## A0A287WPW8 (Polyadenylate-binding protein) in Hordeum vulgare

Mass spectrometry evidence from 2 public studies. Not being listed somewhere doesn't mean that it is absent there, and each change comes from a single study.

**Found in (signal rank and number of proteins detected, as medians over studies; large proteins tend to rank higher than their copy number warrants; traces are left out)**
root	no. 880 of 1900 (1 study)
root tip	no. 1300 of 3900 (1 study)
shoot	no. 860 of 1800 (1 study)

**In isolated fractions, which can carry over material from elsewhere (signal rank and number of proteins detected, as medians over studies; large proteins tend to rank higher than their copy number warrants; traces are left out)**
root tip, chromosome-depleted fraction	no. 980 of 4200 (1 study)